== Bos taurus KRT19 (Keratin, type I cytoskeletal 19) ==

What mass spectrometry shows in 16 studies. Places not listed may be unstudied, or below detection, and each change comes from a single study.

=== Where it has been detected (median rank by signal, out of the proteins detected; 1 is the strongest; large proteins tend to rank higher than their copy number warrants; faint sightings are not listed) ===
  endometrial epithelial cells; no. 6 of 1700 (1 study)
  submandibular gland; no. 20 of 3100 (1 study)
  blastocyst; no. 42 of 2200 (2 studies, 15 to 68)
  arcuate nucleus; no. 68 of 4300 (1 study)
  anterior pituitary; no. 69 of 3800 (1 study)
  milk somatic cells; no. 96 of 1500 (1 study)
  cumulus cells; no. 150 of 2100 (1 study)
  kidney; no. 290 of 5200 (1 study)
  rumen epithelium; no. 440 of 3000 (1 study)
  rumen wall; no. 200 of 560 (1 study)
  embryo; no. 390 of 1700 (1 study)
  oocytes; no. 380 of 840 (1 study)

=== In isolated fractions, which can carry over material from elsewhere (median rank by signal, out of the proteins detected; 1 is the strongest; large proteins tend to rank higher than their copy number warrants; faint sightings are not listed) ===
  oviduct, decellularized extracellular matrix; no. 13 of 2500 (1 study)
  endometrium, decellularized extracellular matrix; no. 32 of 1900 (1 study)
  uterine fluid, extracellular vesicles; no. 74 of 1600 (2 studies, 11 to 140)
  ovarian cortex, decellularized extracellular matrix; no. 330 of 1900 (1 study)
  ovarian medulla, decellularized extracellular matrix; no. 370 of 2200 (1 study)

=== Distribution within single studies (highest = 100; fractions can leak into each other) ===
  oviduct decellularized extracellular matrix 100, endometrium decellularized extracellular matrix 22, ovarian cortex decellularized extracellular matrix 2, ovarian medulla decellularized extracellular matrix 2

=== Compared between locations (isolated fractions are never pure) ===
  endometrium vs oviduct — Bos taurus decellularized extracellular matrix — 3.9x lower (n=10)